# Cupin type-2 domain-containing protein (SCO4689) in Streptomyces coelicolor

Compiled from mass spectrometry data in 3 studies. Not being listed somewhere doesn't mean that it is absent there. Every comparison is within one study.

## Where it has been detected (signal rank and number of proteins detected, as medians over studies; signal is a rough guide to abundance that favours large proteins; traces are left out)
• cultured cells; no. 620 of 1600 (2 studies, 380 to 850)

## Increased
• 41 h vs 29 h after inoculation (after vs before phosphate depletion) [mycelium of Streptomyces coelicolor M145 from batch fermentations]: 2× (n=3)
• strain 8H1B vs wild type [Streptomyces coelicolor colonies grown on SFM agar]: 2.3× (n=3)
• strain 9H1B vs wild type [Streptomyces coelicolor colonies grown on SFM agar]: 3.5× (n=3)